== Glycine max LOC100787615 Dehydrin [I1M0W1] ==

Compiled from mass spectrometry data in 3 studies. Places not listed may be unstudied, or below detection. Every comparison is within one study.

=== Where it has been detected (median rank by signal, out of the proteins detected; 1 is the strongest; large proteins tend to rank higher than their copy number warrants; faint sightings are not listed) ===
seed	#210 of 3500 (1 study)
tempeh (microbial community with Glycine max)	#230 of 1100 (1 study)
alternative protein food	#900 of 4300 (1 study)
tofu	#890 of 1300 (1 study)